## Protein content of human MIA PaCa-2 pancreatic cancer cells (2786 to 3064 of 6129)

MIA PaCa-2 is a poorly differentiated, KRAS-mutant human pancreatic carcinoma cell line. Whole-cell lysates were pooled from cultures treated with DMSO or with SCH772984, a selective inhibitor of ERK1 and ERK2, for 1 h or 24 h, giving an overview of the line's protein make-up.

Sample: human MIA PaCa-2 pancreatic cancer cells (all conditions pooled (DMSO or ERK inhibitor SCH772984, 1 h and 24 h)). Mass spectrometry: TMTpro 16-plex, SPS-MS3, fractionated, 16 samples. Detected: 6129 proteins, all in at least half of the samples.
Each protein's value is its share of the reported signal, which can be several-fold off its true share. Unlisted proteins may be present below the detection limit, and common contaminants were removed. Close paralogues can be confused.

{"Gene": "ATPAF1", "Protein name": "ATP synthase mitochondrial F1 complex assembly factor 1", "Amount (ppm)": 45}
{"Gene": "FSD1", "Protein name": "Fibronectin type III and SPRY domain-containing protein 1", "Amount (ppm)": 45}
{"Gene": "ACOT1/ACOT2", "Protein name": "Acyl-coenzyme A thioesterase 1", "Amount (ppm)": 45}
{"Gene": "EDRF1", "Protein name": "Erythroid differentiation-related factor 1", "Amount (ppm)": 45}
{"Gene": "STX8", "Protein name": "Syntaxin-8", "Amount (ppm)": 44}
{"Gene": "CCDC91", "Protein name": "Coiled-coil domain-containing protein 91", "Amount (ppm)": 44}
{"Gene": "WRAP53", "Protein name": "Telomerase Cajal body protein 1", "Amount (ppm)": 44}
{"Gene": "REPS1", "Protein name": "RalBP1-associated Eps domain-containing protein 1", "Amount (ppm)": 44}
{"Gene": "CCN1", "Protein name": "CCN family member 1", "Amount (ppm)": 44}
{"Gene": "CRYL1", "Protein name": "Lambda-crystallin homolog", "Amount (ppm)": 44}
{"Gene": "SHC1", "Protein name": "SHC-transforming protein 1", "Amount (ppm)": 44}
{"Gene": "GOLM2", "Protein name": "Protein GOLM2", "Amount (ppm)": 44}
{"Gene": "CAMK1", "Protein name": "Calcium/calmodulin-dependent protein kinase type 1", "Amount (ppm)": 44}
{"Gene": "TAPBP", "Protein name": "Tapasin", "Amount (ppm)": 44}
{"Gene": "CYB5A", "Protein name": "Cytochrome b5", "Amount (ppm)": 44}
{"Gene": "CNOT9", "Protein name": "CCR4-NOT transcription complex subunit 9", "Amount (ppm)": 44}
{"Gene": "USP36", "Protein name": "Ubiquitin carboxyl-terminal hydrolase 36", "Amount (ppm)": 44}
{"Gene": "FBLIM1", "Protein name": "Filamin-binding LIM protein 1", "Amount (ppm)": 44}
{"Gene": "WDR48", "Protein name": "WD repeat-containing protein 48", "Amount (ppm)": 44}
{"Gene": "BCL10", "Protein name": "B-cell lymphoma/leukemia 10", "Amount (ppm)": 44}
{"Gene": "GOLPH3", "Protein name": "Golgi phosphoprotein 3", "Amount (ppm)": 44}
{"Gene": "GSK3A", "Protein name": "Glycogen synthase kinase-3 alpha", "Amount (ppm)": 44}
{"Gene": "FBXO22", "Protein name": "F-box only protein 22", "Amount (ppm)": 44}
{"Gene": "RBM6", "Protein name": "RNA-binding protein 6", "Amount (ppm)": 44}
{"Gene": "IRS1", "Protein name": "Insulin receptor substrate 1", "Amount (ppm)": 44}
{"Gene": "SCARB1", "Protein name": "Scavenger receptor class B member 1", "Amount (ppm)": 44}
{"Gene": "QKI", "Protein name": "KH domain-containing RNA-binding protein QKI", "Amount (ppm)": 44}
{"Gene": "SLC30A1", "Protein name": "Proton-coupled zinc antiporter SLC30A1", "Amount (ppm)": 44}
{"Gene": "GPALPP1", "Protein name": "GPALPP motifs-containing protein 1", "Amount (ppm)": 44}
{"Gene": "FAR1", "Protein name": "Fatty acyl-CoA reductase 1", "Amount (ppm)": 44}
{"Gene": "SETX", "Protein name": "Probable helicase senataxin", "Amount (ppm)": 44}
{"Gene": "CHEK2", "Protein name": "Serine/threonine-protein kinase Chk2", "Amount (ppm)": 44}
{"Gene": "RPS6KA4", "Protein name": "Ribosomal protein S6 kinase alpha-4", "Amount (ppm)": 44}
{"Gene": "ERI3", "Protein name": "ERI1 exoribonuclease 3", "Amount (ppm)": 44}
{"Gene": "GHITM", "Protein name": "Growth hormone-inducible transmembrane protein", "Amount (ppm)": 43}
{"Gene": "STRN3", "Protein name": "Striatin-3", "Amount (ppm)": 43}
{"Gene": "HGH1", "Protein name": "Protein HGH1 homolog", "Amount (ppm)": 43}
{"Gene": "MTMR6", "Protein name": "Phosphatidylinositol-3,5-bisphosphate 3-phosphatase MTMR6", "Amount (ppm)": 43}
{"Gene": "PSPH", "Protein name": "Phosphoserine phosphatase", "Amount (ppm)": 43}
{"Gene": "STAT5B", "Protein name": "Signal transducer and activator of transcription 5B", "Amount (ppm)": 43}
{"Gene": "MGME1", "Protein name": "Mitochondrial genome maintenance exonuclease 1", "Amount (ppm)": 43}
{"Gene": "SNX27", "Protein name": "Sorting nexin-27", "Amount (ppm)": 43}
{"Gene": "LANCL1", "Protein name": "Glutathione S-transferase LANCL1", "Amount (ppm)": 43}
{"Gene": "COMMD6", "Protein name": "COMM domain-containing protein 6", "Amount (ppm)": 43}
{"Gene": "HERC4", "Protein name": "Probable E3 ubiquitin-protein ligase HERC4", "Amount (ppm)": 43}
{"Gene": "CCNL2", "Protein name": "Cyclin-L2", "Amount (ppm)": 43}
{"Gene": "RNF14", "Protein name": "E3 ubiquitin-protein ligase RNF14", "Amount (ppm)": 43}
{"Gene": "UCK2", "Protein name": "Uridine-cytidine kinase 2", "Amount (ppm)": 43}
{"Gene": "DIAPH2", "Protein name": "Protein diaphanous homolog 2", "Amount (ppm)": 43}
{"Gene": "AP2S1", "Protein name": "AP-2 complex subunit sigma", "Amount (ppm)": 43}
{"Gene": "EXOC1", "Protein name": "Exocyst complex component 1", "Amount (ppm)": 43}
{"Gene": "INPPL1", "Protein name": "Phosphatidylinositol 3,4,5-trisphosphate 5-phosphatase 2", "Amount (ppm)": 43}
{"Gene": "CDKN2AIP", "Protein name": "CDKN2A-interacting protein", "Amount (ppm)": 43}
{"Gene": "GABPA", "Protein name": "GA-binding protein alpha chain", "Amount (ppm)": 43}
{"Gene": "SIL1", "Protein name": "Nucleotide exchange factor SIL1", "Amount (ppm)": 43}
{"Gene": "ALG2", "Protein name": "Alpha-1,3/1,6-mannosyltransferase ALG2", "Amount (ppm)": 43}
{"Gene": "CCDC59", "Protein name": "Thyroid transcription factor 1-associated protein 26", "Amount (ppm)": 43}
{"Gene": "BPHL", "Protein name": "Serine hydrolase BPHL", "Amount (ppm)": 43}
{"Gene": "EXOSC3", "Protein name": "Exosome complex component RRP40", "Amount (ppm)": 43}
{"Gene": "MFF", "Protein name": "Mitochondrial fission factor", "Amount (ppm)": 43}
{"Gene": "SMARCC1", "Protein name": "SWI/SNF complex subunit SMARCC1", "Amount (ppm)": 43}
{"Gene": "MLH1", "Protein name": "DNA mismatch repair protein Mlh1", "Amount (ppm)": 43}
{"Gene": "TTF2", "Protein name": "Transcription termination factor 2", "Amount (ppm)": 42}
{"Gene": "UBL4A", "Protein name": "Ubiquitin-like protein 4A", "Amount (ppm)": 42}
{"Gene": "ADGRG6", "Protein name": "Adhesion G-protein coupled receptor G6", "Amount (ppm)": 42}
{"Gene": "ATP5MF", "Protein name": "ATP synthase F(0) complex subunit f, mitochondrial", "Amount (ppm)": 42}
{"Gene": "SPTLC2", "Protein name": "Serine palmitoyltransferase 2", "Amount (ppm)": 42}
{"Gene": "UBR7", "Protein name": "Putative E3 ubiquitin-protein ligase UBR7", "Amount (ppm)": 42}
{"Gene": "PPM1F", "Protein name": "Protein phosphatase 1F", "Amount (ppm)": 42}
{"Gene": "CHLSN", "Protein name": "Protein cholesin", "Amount (ppm)": 42}
{"Gene": "HAUS6", "Protein name": "HAUS augmin-like complex subunit 6", "Amount (ppm)": 42}
{"Gene": "C11orf98", "Protein name": "Uncharacterized protein C11orf98", "Amount (ppm)": 42}
{"Gene": "CHAF1A", "Protein name": "Chromatin assembly factor 1 subunit A", "Amount (ppm)": 42}
{"Gene": "HERC2", "Protein name": "E3 ubiquitin-protein ligase HERC2", "Amount (ppm)": 42}
{"Gene": "HEBP2", "Protein name": "Heme-binding protein 2", "Amount (ppm)": 42}
{"Gene": "TRUB1", "Protein name": "Pseudouridylate synthase TRUB1", "Amount (ppm)": 42}
{"Gene": "ATR", "Protein name": "Serine/threonine-protein kinase ATR", "Amount (ppm)": 42}
{"Gene": "C9orf78", "Protein name": "Splicing factor C9orf78", "Amount (ppm)": 42}
{"Gene": "MPG", "Protein name": "DNA-3-methyladenine glycosylase", "Amount (ppm)": 42}
{"Gene": "EHMT2", "Protein name": "Histone-lysine N-methyltransferase EHMT2", "Amount (ppm)": 42}
{"Gene": "FRG1", "Protein name": "Protein FRG1", "Amount (ppm)": 42}
{"Gene": "CNOT11", "Protein name": "CCR4-NOT transcription complex subunit 11", "Amount (ppm)": 42}
{"Gene": "LZIC", "Protein name": "Protein LZIC", "Amount (ppm)": 42}
{"Gene": "RABGGTA", "Protein name": "Geranylgeranyl transferase type-2 subunit alpha", "Amount (ppm)": 42}
{"Gene": "EHHADH", "Protein name": "Peroxisomal bifunctional enzyme", "Amount (ppm)": 42}
{"Gene": "TMED7", "Protein name": "Transmembrane emp24 domain-containing protein 7", "Amount (ppm)": 42}
{"Gene": "PCBD1", "Protein name": "Pterin-4-alpha-carbinolamine dehydratase", "Amount (ppm)": 42}
{"Gene": "TAX1BP1", "Protein name": "Tax1-binding protein 1", "Amount (ppm)": 41}
{"Gene": "TMEM263", "Protein name": "Transmembrane protein 263", "Amount (ppm)": 41}
{"Gene": "FMR1", "Protein name": "Fragile X messenger ribonucleoprotein 1", "Amount (ppm)": 41}
{"Gene": "CBL", "Protein name": "E3 ubiquitin-protein ligase CBL", "Amount (ppm)": 41}
{"Gene": "ARGLU1", "Protein name": "Arginine and glutamate-rich protein 1", "Amount (ppm)": 41}
{"Gene": "LAMTOR1", "Protein name": "Ragulator complex protein LAMTOR1", "Amount (ppm)": 41}
{"Gene": "NDUFA11", "Protein name": "NADH dehydrogenase [ubiquinone] 1 alpha subcomplex subunit 11", "Amount (ppm)": 41}
{"Gene": "BCAR3", "Protein name": "Breast cancer anti-estrogen resistance protein 3", "Amount (ppm)": 41}
{"Gene": "UBR1", "Protein name": "E3 ubiquitin-protein ligase UBR1", "Amount (ppm)": 41}
{"Gene": "MBD3", "Protein name": "Methyl-CpG-binding domain protein 3", "Amount (ppm)": 41}
{"Gene": "LIPA", "Protein name": "Lysosomal acid lipase/cholesteryl ester hydrolase", "Amount (ppm)": 41}
{"Gene": "KDM3A", "Protein name": "Lysine-specific demethylase 3A", "Amount (ppm)": 41}
{"Gene": "OSGEP", "Protein name": "tRNA N6-adenosine threonylcarbamoyltransferase", "Amount (ppm)": 41}
{"Gene": "WDR4", "Protein name": "tRNA (guanine-N(7)-)-methyltransferase non-catalytic subunit WDR4", "Amount (ppm)": 41}
{"Gene": "GADD45GIP1", "Protein name": "Large ribosomal subunit protein mL64", "Amount (ppm)": 41}
{"Gene": "RBM3", "Protein name": "RNA-binding protein 3", "Amount (ppm)": 41}
{"Gene": "TRMT112", "Protein name": "Multifunctional methyltransferase subunit TRM112-like protein", "Amount (ppm)": 41}
{"Gene": "PHF10", "Protein name": "PHD finger protein 10", "Amount (ppm)": 41}
{"Gene": "PPM1B", "Protein name": "Protein phosphatase 1B", "Amount (ppm)": 41}
{"Gene": "ZNF346", "Protein name": "Zinc finger protein 346", "Amount (ppm)": 41}
{"Gene": "FASTKD1", "Protein name": "FAST kinase domain-containing protein 1, mitochondrial", "Amount (ppm)": 41}
{"Gene": "POLD2", "Protein name": "DNA polymerase delta subunit 2", "Amount (ppm)": 41}
{"Gene": "KDSR", "Protein name": "3-ketodihydrosphingosine reductase", "Amount (ppm)": 41}
{"Gene": "MRPL50", "Protein name": "Large ribosomal subunit protein mL50", "Amount (ppm)": 41}
{"Gene": "POGLUT3", "Protein name": "Protein O-glucosyltransferase 3", "Amount (ppm)": 41}
{"Gene": "TCEAL1", "Protein name": "Transcription elongation factor A protein-like 1", "Amount (ppm)": 41}
{"Gene": "SFSWAP", "Protein name": "Splicing factor, suppressor of white-apricot homolog", "Amount (ppm)": 41}
{"Gene": "SLC25A22", "Protein name": "Mitochondrial glutamate carrier 1", "Amount (ppm)": 41}
{"Gene": "MTX1", "Protein name": "Metaxin-1", "Amount (ppm)": 41}
{"Gene": "RFC1", "Protein name": "Replication factor C subunit 1", "Amount (ppm)": 41}
{"Gene": "ARPC5L", "Protein name": "Actin-related protein 2/3 complex subunit 5-like protein", "Amount (ppm)": 41}
{"Gene": "COG4", "Protein name": "Conserved oligomeric Golgi complex subunit 4", "Amount (ppm)": 41}
{"Gene": "RRP7A", "Protein name": "Ribosomal RNA-processing protein 7 homolog A", "Amount (ppm)": 41}
{"Gene": "LSM6", "Protein name": "U6 snRNA-associated Sm-like protein LSm6", "Amount (ppm)": 41}
{"Gene": "FNBP4", "Protein name": "Formin-binding protein 4", "Amount (ppm)": 41}
{"Gene": "PAIP1", "Protein name": "Polyadenylate-binding protein-interacting protein 1", "Amount (ppm)": 41}
{"Gene": "UBE2L6", "Protein name": "Ubiquitin/ISG15-conjugating enzyme E2 L6", "Amount (ppm)": 41}
{"Gene": "PSMG1", "Protein name": "Proteasome assembly chaperone 1", "Amount (ppm)": 41}
{"Gene": "TMX2", "Protein name": "Thioredoxin-related transmembrane protein 2", "Amount (ppm)": 41}
{"Gene": "PI4KB", "Protein name": "Phosphatidylinositol 4-kinase beta", "Amount (ppm)": 41}
{"Gene": "ISY1", "Protein name": "Pre-mRNA-splicing factor ISY1 homolog", "Amount (ppm)": 41}
{"Gene": "ANAPC2", "Protein name": "Anaphase-promoting complex subunit 2", "Amount (ppm)": 41}
{"Gene": "PBXIP1", "Protein name": "Pre-B-cell leukemia transcription factor-interacting protein 1", "Amount (ppm)": 41}
{"Gene": "SIAE", "Protein name": "Sialate O-acetylesterase", "Amount (ppm)": 41}
{"Gene": "PRKAR1B", "Protein name": "cAMP-dependent protein kinase type I-beta regulatory subunit", "Amount (ppm)": 41}
{"Gene": "CPS1", "Protein name": "Carbamoyl-phosphate synthase [ammonia], mitochondrial", "Amount (ppm)": 40}
{"Gene": "MAPK14", "Protein name": "Mitogen-activated protein kinase 14", "Amount (ppm)": 40}
{"Gene": "CZIB", "Protein name": "CXXC motif containing zinc binding protein", "Amount (ppm)": 40}
{"Gene": "COG1", "Protein name": "Conserved oligomeric Golgi complex subunit 1", "Amount (ppm)": 40}
{"Gene": "EIPR1", "Protein name": "EARP and GARP complex-interacting protein 1", "Amount (ppm)": 40}
{"Gene": "AGO1", "Protein name": "Protein argonaute-1", "Amount (ppm)": 40}
{"Gene": "SNAP29", "Protein name": "Synaptosomal-associated protein 29", "Amount (ppm)": 40}
{"Gene": "FN3K", "Protein name": "Fructosamine-3-kinase", "Amount (ppm)": 40}
{"Gene": "TNRC6B", "Protein name": "Trinucleotide repeat-containing gene 6B protein", "Amount (ppm)": 40}
{"Gene": "SURF1", "Protein name": "Surfeit locus protein 1", "Amount (ppm)": 40}
{"Gene": "TMEM14C", "Protein name": "Transmembrane protein 14C", "Amount (ppm)": 40}
{"Gene": "STAM2", "Protein name": "Signal transducing adapter molecule 2", "Amount (ppm)": 40}
{"Gene": "SNX17", "Protein name": "Sorting nexin-17", "Amount (ppm)": 40}
{"Gene": "TIMM17B", "Protein name": "Mitochondrial import inner membrane translocase subunit Tim17-B", "Amount (ppm)": 40}
{"Gene": "RAB13", "Protein name": "Ras-related protein Rab-13", "Amount (ppm)": 40}
{"Gene": "C2CD5", "Protein name": "C2 domain-containing protein 5", "Amount (ppm)": 40}
{"Gene": "RHOG", "Protein name": "Rho-related GTP-binding protein RhoG", "Amount (ppm)": 40}
{"Gene": "PRKAG1", "Protein name": "5'-AMP-activated protein kinase subunit gamma-1", "Amount (ppm)": 40}
{"Gene": "WIPF2", "Protein name": "WAS/WASL-interacting protein family member 2", "Amount (ppm)": 40}
{"Gene": "ORC4", "Protein name": "Origin recognition complex subunit 4", "Amount (ppm)": 40}
{"Gene": "SDE2", "Protein name": "Splicing regulator SDE2", "Amount (ppm)": 40}
{"Gene": "CHMP5", "Protein name": "Charged multivesicular body protein 5", "Amount (ppm)": 40}
{"Gene": "MYCBP2", "Protein name": "E3 ubiquitin-protein ligase MYCBP2", "Amount (ppm)": 40}
{"Gene": "ZNF629", "Protein name": "Zinc finger protein 629", "Amount (ppm)": 40}
{"Gene": "MRPL20", "Protein name": "Large ribosomal subunit protein bL20m", "Amount (ppm)": 40}
{"Gene": "RCOR1", "Protein name": "REST corepressor 1", "Amount (ppm)": 40}
{"Gene": "RAB10", "Protein name": "Ras-related protein Rab-10", "Amount (ppm)": 40}
{"Gene": "SDHC", "Protein name": "Succinate dehydrogenase cytochrome b560 subunit, mitochondrial", "Amount (ppm)": 40}
{"Gene": "RPE", "Protein name": "Ribulose-phosphate 3-epimerase", "Amount (ppm)": 40}
{"Gene": "RETSAT", "Protein name": "All-trans-retinol 13,14-reductase", "Amount (ppm)": 40}
{"Gene": "CLK3", "Protein name": "Dual specificity protein kinase CLK3", "Amount (ppm)": 39}
{"Gene": "NAA35", "Protein name": "N-alpha-acetyltransferase 35, NatC auxiliary subunit", "Amount (ppm)": 39}
{"Gene": "TOM1L2", "Protein name": "TOM1-like protein 2", "Amount (ppm)": 39}
{"Gene": "TDRKH", "Protein name": "Tudor and KH domain-containing protein", "Amount (ppm)": 39}
{"Gene": "POM121C", "Protein name": "Nuclear envelope pore membrane protein POM 121C", "Amount (ppm)": 39}
{"Gene": "ACP1", "Protein name": "Low molecular weight phosphotyrosine protein phosphatase", "Amount (ppm)": 39}
{"Gene": "RAB35", "Protein name": "Ras-related protein Rab-35", "Amount (ppm)": 39}
{"Gene": "IMPACT", "Protein name": "Protein IMPACT", "Amount (ppm)": 39}
{"Gene": "SENP3", "Protein name": "Sentrin-specific protease 3", "Amount (ppm)": 39}
{"Gene": "PARL", "Protein name": "Presenilin-associated rhomboid-like protein, mitochondrial", "Amount (ppm)": 39}
{"Gene": "GLRX5", "Protein name": "Glutaredoxin-related protein 5, mitochondrial", "Amount (ppm)": 39}
{"Gene": "NUDT16", "Protein name": "U8 snoRNA-decapping enzyme", "Amount (ppm)": 39}
{"Gene": "DAD1", "Protein name": "Dolichyl-diphosphooligosaccharide--protein glycosyltransferase subunit DAD1", "Amount (ppm)": 39}
{"Gene": "SHPK", "Protein name": "Sedoheptulokinase", "Amount (ppm)": 39}
{"Gene": "SF3B4", "Protein name": "Splicing factor 3B subunit 4", "Amount (ppm)": 39}
{"Gene": "SEPTIN10", "Protein name": "Septin-10", "Amount (ppm)": 39}
{"Gene": "EXOSC4", "Protein name": "Exosome complex component RRP41", "Amount (ppm)": 39}
{"Gene": "HAUS4", "Protein name": "HAUS augmin-like complex subunit 4", "Amount (ppm)": 39}
{"Gene": "CEP170B", "Protein name": "Centrosomal protein of 170 kDa protein B", "Amount (ppm)": 39}
{"Gene": "ZNF830", "Protein name": "Zinc finger protein 830", "Amount (ppm)": 39}
{"Gene": "MOB4", "Protein name": "MOB-like protein phocein", "Amount (ppm)": 39}
{"Gene": "WDR81", "Protein name": "WD repeat-containing protein 81", "Amount (ppm)": 39}
{"Gene": "EHBP1L1", "Protein name": "EH domain-binding protein 1-like protein 1", "Amount (ppm)": 39}
{"Gene": "SCFD2", "Protein name": "Sec1 family domain-containing protein 2", "Amount (ppm)": 39}
{"Gene": "RECQL5", "Protein name": "ATP-dependent DNA helicase Q5", "Amount (ppm)": 39}
{"Gene": "QTRT1", "Protein name": "Queuine tRNA-ribosyltransferase catalytic subunit 1", "Amount (ppm)": 39}
{"Gene": "MVK", "Protein name": "Mevalonate kinase", "Amount (ppm)": 39}
{"Gene": "SKI", "Protein name": "Ski oncogene", "Amount (ppm)": 39}
{"Gene": "ZMYM4", "Protein name": "Zinc finger MYM-type protein 4", "Amount (ppm)": 39}
{"Gene": "RAPGEF6", "Protein name": "Rap guanine nucleotide exchange factor 6", "Amount (ppm)": 39}
{"Gene": "IFI35", "Protein name": "Interferon-induced 35 kDa protein", "Amount (ppm)": 39}
{"Gene": "PPP4C", "Protein name": "Serine/threonine-protein phosphatase 4 catalytic subunit", "Amount (ppm)": 39}
{"Gene": "IMPDH1", "Protein name": "Inosine-5'-monophosphate dehydrogenase 1", "Amount (ppm)": 39}
{"Gene": "PTCD2", "Protein name": "Pentatricopeptide repeat-containing protein 2, mitochondrial", "Amount (ppm)": 39}
{"Gene": "KGD4", "Protein name": "Alpha-ketoglutarate dehydrogenase component 4", "Amount (ppm)": 39}
{"Gene": "MED17", "Protein name": "Mediator of RNA polymerase II transcription subunit 17", "Amount (ppm)": 39}
{"Gene": "ZMYM1", "Protein name": "Zinc finger MYM-type protein 1", "Amount (ppm)": 39}
{"Gene": "POLE3", "Protein name": "DNA polymerase epsilon subunit 3", "Amount (ppm)": 38}
{"Gene": "GNPAT", "Protein name": "Dihydroxyacetone phosphate acyltransferase", "Amount (ppm)": 38}
{"Gene": "AKT1", "Protein name": "RAC-alpha serine/threonine-protein kinase", "Amount (ppm)": 38}
{"Gene": "KAT7", "Protein name": "Histone acetyltransferase KAT7", "Amount (ppm)": 38}
{"Gene": "DUS1L", "Protein name": "tRNA-dihydrouridine(16/17) synthase [NAD(P)(+)]-like", "Amount (ppm)": 38}
{"Gene": "NDUFB10", "Protein name": "NADH dehydrogenase [ubiquinone] 1 beta subcomplex subunit 10", "Amount (ppm)": 38}
{"Gene": "NDUFB11", "Protein name": "NADH dehydrogenase [ubiquinone] 1 beta subcomplex subunit 11, mitochondrial", "Amount (ppm)": 38}
{"Gene": "PRPF39", "Protein name": "Pre-mRNA-processing factor 39", "Amount (ppm)": 38}
{"Gene": "GNA11", "Protein name": "Guanine nucleotide-binding protein subunit alpha-11", "Amount (ppm)": 38}
{"Gene": "RCL1", "Protein name": "RNA 3'-terminal phosphate cyclase-like protein", "Amount (ppm)": 38}
{"Gene": "CLNS1A", "Protein name": "Methylosome subunit pICln", "Amount (ppm)": 38}
{"Gene": "BABAM1", "Protein name": "BRISC and BRCA1-A complex member 1", "Amount (ppm)": 38}
{"Gene": "USP48", "Protein name": "Ubiquitin carboxyl-terminal hydrolase 48", "Amount (ppm)": 38}
{"Gene": "ANAPC7", "Protein name": "Anaphase-promoting complex subunit 7", "Amount (ppm)": 38}
{"Gene": "AK6", "Protein name": "Adenylate kinase isoenzyme 6", "Amount (ppm)": 38}
{"Gene": "COMMD10", "Protein name": "COMM domain-containing protein 10", "Amount (ppm)": 38}
{"Gene": "ZMYM2", "Protein name": "Zinc finger MYM-type protein 2", "Amount (ppm)": 38}
{"Gene": "NDUFS6", "Protein name": "NADH dehydrogenase [ubiquinone] iron-sulfur protein 6, mitochondrial", "Amount (ppm)": 38}
{"Gene": "MRRF", "Protein name": "Ribosome-recycling factor, mitochondrial", "Amount (ppm)": 38}
{"Gene": "RGS10", "Protein name": "Regulator of G-protein signaling 10", "Amount (ppm)": 38}
{"Gene": "ABHD10", "Protein name": "Palmitoyl-protein thioesterase ABHD10, mitochondrial", "Amount (ppm)": 38}
{"Gene": "WLS", "Protein name": "Protein wntless homolog", "Amount (ppm)": 38}
{"Gene": "NBN", "Protein name": "Nibrin", "Amount (ppm)": 38}
{"Gene": "MXRA7", "Protein name": "Matrix-remodeling-associated protein 7", "Amount (ppm)": 38}
{"Gene": "BRD8", "Protein name": "Bromodomain-containing protein 8", "Amount (ppm)": 38}
{"Gene": "WDR74", "Protein name": "WD repeat-containing protein 74", "Amount (ppm)": 38}
{"Gene": "MTRR", "Protein name": "Methionine synthase reductase", "Amount (ppm)": 38}
{"Gene": "MSTO1", "Protein name": "Protein misato homolog 1", "Amount (ppm)": 38}
{"Gene": "DHODH", "Protein name": "Dihydroorotate dehydrogenase (quinone), mitochondrial", "Amount (ppm)": 38}
{"Gene": "WASF2", "Protein name": "Actin-binding protein WASF2", "Amount (ppm)": 38}
{"Gene": "IMPA1", "Protein name": "Inositol monophosphatase 1", "Amount (ppm)": 38}
{"Gene": "GATAD2B", "Protein name": "Transcriptional repressor p66-beta", "Amount (ppm)": 38}
{"Gene": "SLC29A1", "Protein name": "Equilibrative nucleoside transporter 1", "Amount (ppm)": 38}
{"Gene": "SNX3", "Protein name": "Sorting nexin-3", "Amount (ppm)": 38}
{"Gene": "STX12", "Protein name": "Syntaxin-12", "Amount (ppm)": 38}
{"Gene": "CASC3", "Protein name": "Protein CASC3", "Amount (ppm)": 38}
{"Gene": "TMA16", "Protein name": "Translation machinery-associated protein 16", "Amount (ppm)": 38}
{"Gene": "RAP2B", "Protein name": "Ras-related protein Rap-2b", "Amount (ppm)": 38}
{"Gene": "LENG8", "Protein name": "Leukocyte receptor cluster member 8", "Amount (ppm)": 38}
{"Gene": "NOB1", "Protein name": "RNA-binding protein NOB1", "Amount (ppm)": 38}
{"Gene": "RSRC1", "Protein name": "Serine/Arginine-related protein 53", "Amount (ppm)": 38}
{"Gene": "KIF22", "Protein name": "Kinesin-like protein KIF22", "Amount (ppm)": 38}
{"Gene": "FANCD2", "Protein name": "Fanconi anemia group D2 protein", "Amount (ppm)": 38}
{"Gene": "DNAJC10", "Protein name": "DnaJ homolog subfamily C member 10", "Amount (ppm)": 38}
{"Gene": "MED12", "Protein name": "Mediator of RNA polymerase II transcription subunit 12", "Amount (ppm)": 38}
{"Gene": "INTS6", "Protein name": "Integrator complex subunit 6", "Amount (ppm)": 37}
{"Gene": "PIK3R2", "Protein name": "Phosphatidylinositol 3-kinase regulatory subunit beta", "Amount (ppm)": 37}
{"Gene": "NSMCE3", "Protein name": "Non-structural maintenance of chromosomes element 3 homolog", "Amount (ppm)": 37}
{"Gene": "STK38", "Protein name": "Serine/threonine-protein kinase 38", "Amount (ppm)": 37}
{"Gene": "ATP6V1F", "Protein name": "V-type proton ATPase subunit F", "Amount (ppm)": 37}
{"Gene": "CNOT2", "Protein name": "CCR4-NOT transcription complex subunit 2", "Amount (ppm)": 37}
{"Gene": "PAXBP1", "Protein name": "PAX3- and PAX7-binding protein 1", "Amount (ppm)": 37}
{"Gene": "ATG9A", "Protein name": "Autophagy-related protein 9A", "Amount (ppm)": 37}
{"Gene": "CASP4", "Protein name": "Caspase-4", "Amount (ppm)": 37}
{"Gene": "MESD", "Protein name": "LRP chaperone MESD", "Amount (ppm)": 37}
{"Gene": "LIMS1", "Protein name": "LIM and senescent cell antigen-like-containing domain protein 1", "Amount (ppm)": 37}
{"Gene": "ITPKC", "Protein name": "Inositol-trisphosphate 3-kinase C", "Amount (ppm)": 37}
{"Gene": "TACC1", "Protein name": "Transforming acidic coiled-coil-containing protein 1", "Amount (ppm)": 37}
{"Gene": "GPX4", "Protein name": "Phospholipid hydroperoxide glutathione peroxidase GPX4", "Amount (ppm)": 37}
{"Gene": "DNAAF2", "Protein name": "Protein kintoun", "Amount (ppm)": 37}
{"Gene": "PUM2", "Protein name": "Pumilio homolog 2", "Amount (ppm)": 37}
{"Gene": "ALDH5A1", "Protein name": "Succinate-semialdehyde dehydrogenase, mitochondrial", "Amount (ppm)": 37}
{"Gene": "ZNF148", "Protein name": "Zinc finger protein 148", "Amount (ppm)": 37}
{"Gene": "VPS16", "Protein name": "Vacuolar protein sorting-associated protein 16 homolog", "Amount (ppm)": 37}
{"Gene": "LYPLAL1", "Protein name": "Lysophospholipase-like protein 1", "Amount (ppm)": 37}
{"Gene": "PIN4", "Protein name": "Peptidyl-prolyl cis-trans isomerase NIMA-interacting 4", "Amount (ppm)": 37}
{"Gene": "INTS5", "Protein name": "Integrator complex subunit 5", "Amount (ppm)": 37}
{"Gene": "HELZ", "Protein name": "Probable helicase with zinc finger domain", "Amount (ppm)": 37}
{"Gene": "RNF114", "Protein name": "E3 ubiquitin-protein ligase RNF114", "Amount (ppm)": 37}
{"Gene": "LYPLA2", "Protein name": "Acyl-protein thioesterase 2", "Amount (ppm)": 37}
{"Gene": "MAK16", "Protein name": "Protein MAK16 homolog", "Amount (ppm)": 37}
{"Gene": "ABHD11", "Protein name": "sn-1-specific diacylglycerol lipase ABHD11", "Amount (ppm)": 37}
{"Gene": "LAMP2", "Protein name": "Lysosome-associated membrane glycoprotein 2", "Amount (ppm)": 37}
{"Gene": "ISOC2", "Protein name": "Isochorismatase domain-containing protein 2", "Amount (ppm)": 37}
{"Gene": "ZC3H7A", "Protein name": "Zinc finger CCCH domain-containing protein 7A", "Amount (ppm)": 37}
{"Gene": "SIRT1", "Protein name": "NAD-dependent protein deacetylase sirtuin-1", "Amount (ppm)": 37}
{"Gene": "ADPRS", "Protein name": "ADP-ribosylhydrolase ARH3", "Amount (ppm)": 37}
{"Gene": "C11orf54", "Protein name": "Ester hydrolase C11orf54", "Amount (ppm)": 37}
{"Gene": "NUDT16L1", "Protein name": "Tudor-interacting repair regulator protein", "Amount (ppm)": 37}
{"Gene": "TCF3", "Protein name": "Transcription factor E2-alpha", "Amount (ppm)": 37}